== Srcap Snf2-related CREBBP activator protein in Mus musculus [A0A087WNL7] ==

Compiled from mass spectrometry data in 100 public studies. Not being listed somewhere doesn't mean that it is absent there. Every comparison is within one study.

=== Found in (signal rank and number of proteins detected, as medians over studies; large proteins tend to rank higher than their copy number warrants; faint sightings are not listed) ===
CGR8 cells | rank 500 of 6000 (1 study)
neocortex | rank 1200 of 5100 (1 study)
blood progenitor cells | rank 1500 of 8300 (1 study)
kidney medullary cells | rank 1200 of 4200 (1 study)
Th17 cells | rank 1700 of 6000 (1 study)
spermatogonia | rank 1500 of 4600 (1 study)
bone marrow monocytes | rank 1400 of 4100 (1 study)
cortical neurons | rank 2000 of 7300 (2 studies, 660 to 3300)
induced regulatory T cells | rank 1600 of 3800 (1 study)
preMegE bone marrow progenitors | rank 1800 of 4200 (1 study)
B cells | rank 2300 of 6800 (2 studies, 1800 to 2900)
T cells | rank 2200 of 6100 (1 study)
spleen B cells | rank 2200 of 5900 (2 studies, 1900 to 2500)
mast cells | rank 2500 of 6600 (1 study)
embryonic fibroblasts | rank 2500 of 6700 (8 studies, middle half 1500 to 2800)
Th2 cells | rank 2600 of 7200 (2 studies, 2500 to 2700)
primary neurons | rank 3100 of 9200 (1 study)
hematopoietic progenitor cells | rank 2700 of 6600 (1 study)
activated B cells | rank 2900 of 7800 (2 studies, 2900 to 3000)
glomeruli | rank 3400 of 9700 (1 study)
mIMCD-3 cells | rank 2400 of 4700 (1 study)
fibroblasts | rank 2900 of 6400 (2 studies, 1400 to 4300)
CD8+ T cells | rank 3100 of 6800 (7 studies, 1300 to 4300)
ML-1 cells | rank 3100 of 7000 (1 study)
naive CD8+ T cells | rank 2600 of 4700 (2 studies, 2300 to 2900)
hepatoma cells | rank 3500 of 8600 (1 study)
CD4+ T cells | rank 3200 of 7100 (5 studies, 3100 to 3400)
MIN6 cells | rank 3600 of 8300 (1 study)
hepatocytes | rank 3400 of 7700 (2 studies, 2600 to 4300)
lymph node T cells | rank 3300 of 7000 (1 study)
mini-oocytes | rank 3100 of 6000 (1 study)
primary myoblasts | rank 2600 of 4100 (1 study)
LM3 cells | rank 3100 of 5800 (1 study)
gastruloids | rank 2900 of 5000 (1 study)
KP-1 cells | rank 2500 of 3600 (1 study)
pluripotent stem cells | rank 3500 of 7000 (1 study)
astrocytes | rank 3300 of 6100 (1 study)
cytotoxic T cells | rank 3300 of 6300 (2 studies, 3100 to 3600)
testis | rank 3900 of 8600 (3 studies, 1800 to 5000)
IMG microglial cells | rank 3800 of 8100 (1 study)
preCFU-E bone marrow progenitors | rank 2900 of 4400 (1 study)
marginal zone B cells | rank 3100 of 4900 (1 study)
splenic marginal zone B cells | rank 3100 of 4900 (1 study)
embryo | rank 3500 of 5700 (1 study)
thymus | rank 4200 of 8000 (1 study)
NIH-3T3 cells | rank 4000 of 6800 (1 study)
head | rank 3700 of 5800 (1 study)
NSC-34 cells | rank 3900 of 6300 (1 study)
microglia | rank 4000 of 6700 (2 studies, 3900 to 4200)
anterior presomitic mesoderm | rank 4300 of 7500 (1 study)
somites | rank 4300 of 7500 (1 study)
brain | rank 4500 of 7700 (2 studies, 3400 to 5700)
N9 microglia | rank 4100 of 6300 (1 study)
spleen | rank 4500 of 7300 (2 studies, 3600 to 5300)
lung | rank 4200 of 6300 (3 studies, 700 to 5600)
posterior presomitic mesoderm | rank 4500 of 7400 (1 study)
hippocampus | rank 4900 of 8400 (1 study)
kidney glomerulus | rank 5200 of 8800 (1 study)
podocytes | rank 4800 of 7400 (1 study)
pancreatic cancer cells | rank 4700 of 7100 (1 study)
kidney | rank 6100 of 11000 (1 study)
intestinal epithelial cells | rank 5100 of 7300 (1 study)
BV-2 cells | rank 5500 of 8100 (1 study)
liver | rank 5400 of 7900 (3 studies, 4500 to 6100)
hippocampal neurons | rank 5500 of 8000 (1 study)

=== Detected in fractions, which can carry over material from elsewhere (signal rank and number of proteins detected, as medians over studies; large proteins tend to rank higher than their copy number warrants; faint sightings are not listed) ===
embryonic fibroblasts, chromatin gradient fraction 2 | rank 130 of 1900 (1 study)
forebrain excitatory neurons, nucleus | rank 340 of 2100 (1 study)
pluripotent stem cells, chromatin | rank 560 of 5600 (1 study)
embryonic stem cells, chromatin | rank 530 of 4200 (3 studies, 240 to 560)
brain, pericentric heterochromatin | rank 750 of 2800 (1 study)
brain, nucleus | rank 850 of 3100 (1 study)
embryonic stem cells, nuclear extract | rank 1000 of 3800 (1 study)
C2C12 cells, nucleus | rank 1500 of 5800 (1 study)
cortical neuron soma, soma | rank 1700 of 5800 (1 study)

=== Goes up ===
oocyte-like cells (mini-oocytes) induced in culture from mouse embryonic stem cells vs fully grown oocytes collected from ovaries of mice; 4F mini-oocytes (day 21) vs in vivo fully grown oocytes: 3.3-fold (n=3)
oocyte-like cells (mini-oocytes) induced in culture from mouse embryonic stem cells vs fully grown oocytes collected from ovaries of mice; 8F mini-oocytes (day 21) vs in vivo fully grown oocytes: 1.9-fold (n=3)

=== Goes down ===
B cells purified from lymph nodes of adult C57BL/6 mice; anti-IgM (40 h) vs naive: 1.6-fold (n=3)
mouse embryonic fibroblasts and early iPSC colonies during reprogramming with Yamanaka factors; day 3 vs day 0 of reprogramming, CYLD-deficient: 1.6-fold (n=3)
mouse embryonic stem cells (E14TG2a) differentiated towards epiblast-like cells; 72 h of epiblast-like cell induction vs untreated: 1.6-fold (n=4)
mouse E14Tg2a embryonic stem cells; serum/LIF steady state vs 2iL ground state: 2.3-fold (n=3)
mouse E14Tg2a embryonic stem cells; epiblast-like stem cells (72 h) vs 2iL ground state: 1.8-fold (n=3)
mouse E14Tg2a embryonic stem cells; 2iL to serum/LIF for 1 day vs 2iL: 1.5-fold (n=3)
mouse E14Tg2a embryonic stem cells; 2iL to serum/LIF for 3 days vs 2iL: 1.8-fold (n=3)
mouse E14Tg2a embryonic stem cells; 2iL to serum/LIF for 7 days vs 2iL: 1.6-fold (n=3)
chromatin fraction of SYAT mouse embryonic stem cells with auxin-inducible degron-tagged SRCAP; IAA-induced SRCAP degradation (4 h) vs control: 12-fold (n=3)
kidney of C57BL/6J mice; 4 weeks vs 1 week of age: 2.4-fold (n=10)
cultured primary mouse mast cells; IgE, IL-4 and IL-33 vs untreated: 1.8-fold (n=4)

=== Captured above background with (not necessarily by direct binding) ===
streptavidin pull-downs of nuclear lysates from mouse embryonic stem cells expressing BASU-tagged constructs; CBX1 reader-BASU pull-down vs nuclear BASU alone: 2.2-fold (n=4)
streptavidin pull-downs of nuclear lysates from mouse embryonic stem cells expressing BASU-tagged constructs; CBX7 reader-BASU pull-down vs nuclear BASU alone: 2.5-fold (n=4)
streptavidin pull-downs of nuclear lysates from mouse embryonic stem cells expressing BASU-tagged constructs; TAF3 reader-BASU pull-down vs nuclear BASU alone: 4-fold (n=4)

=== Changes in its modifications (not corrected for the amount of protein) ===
S1855 phosphorylation (A0A087WQ44): ULK1/ULK2 double knockout mouse embryonic fibroblasts; HBSS starvation (1 h) vs fed DMEM, in ULK1-re-expressing cells: 3.4-fold higher (n=5)
S1859 phosphorylation (A0A087WQ44): mouse 3T3-L1 adipocytes differentiated in culture; insulin (100 nM, 10 min) vs no insulin, in dexamethasone-treated cells: quantified only in dex insulin (n=4)
S2941 phosphorylation (A0A087WNL7): mouse embryonic stem cells grown in SILAC medium; etoposide (0.5 µM, 4 h) vs untreated: 3.5-fold lower (n=2)
S553 phosphorylation (E9Q9V7): mouse Ba/F3 pro-B cells expressing JAK2 V617F; MEK inhibitor vs DMSO: quantified only in MEK inhibitor (n=4)
S579 phosphorylation (A0A087WQ44): mouse 3T3-L1 adipocytes differentiated in culture; insulin (100 nM, 10 min) vs no insulin, in control cells: 2.6-fold lower (n=6)
S579 phosphorylation (A0A087WQ44): mouse 3T3-L1 adipocytes differentiated in culture; insulin (100 nM, 10 min) vs no insulin, in MPQ-treated cells: 2.6-fold lower (n=4)
S579 phosphorylation (A0A087WQ44): mouse 3T3-L1 adipocytes differentiated in culture; dexamethasone vs untreated, both unstimulated: 1.5-fold lower (n=4)
T563 phosphorylation (E9Q9V7): mouse Ba/F3 pro-B cells expressing JAK2; ruxolitinib and EPO vs EPO alone, wild-type JAK2: 1.7-fold lower (n=4)
T564 phosphorylation (A0A087WP63): mouse Ba/F3 cells expressing FLT3-ITD with the insertion in the juxtamembrane domain; quizartinib (1.5 h) vs untreated: 2.6-fold lower (n=4)
T583 phosphorylation (A0A087WQ44): mouse 3T3-L1 adipocytes differentiated in culture; insulin (100 nM, 10 min) vs no insulin, in control cells: 2.1-fold lower (n=6)
T583 phosphorylation (A0A087WQ44): mouse 3T3-L1 adipocytes differentiated in culture; insulin (100 nM, 10 min) vs no insulin, in MPQ-treated cells: 1.8-fold lower (n=4)
T583 phosphorylation (A0A087WQ44): ULK1/ULK2 double knockout mouse embryonic fibroblasts; HBSS starvation (1 h) vs fed DMEM, in ULK1-re-expressing cells: 2.5-fold lower (n=5)
T583 phosphorylation (A0A087WNL7): mouse embryonic stem cells (E14TG2a) differentiated towards epiblast-like cells; 30 min of epiblast-like cell induction vs untreated: 2.3-fold higher (n=4)
T583 phosphorylation (A0A087WNL7): mouse embryonic stem cells (E14TG2a) differentiated towards epiblast-like cells; 1 h of epiblast-like cell induction vs untreated: 2.6-fold higher (n=4)
T587 phosphorylation (A0A087WQ44): mouse 3T3-L1 adipocytes differentiated in culture; TNF vs untreated, both insulin-stimulated: 2.1-fold lower (n=4)
T588 phosphorylation (A0A087WQ44): mouse 3T3-L1 adipocytes differentiated in culture; chronic insulin vs untreated, both insulin-stimulated: 2.2-fold lower (n=4)
T588 phosphorylation (A0A087WQ44): mouse 3T3-L1 adipocytes differentiated in culture; antimycin A vs untreated, both insulin-stimulated: 2.3-fold lower (n=4)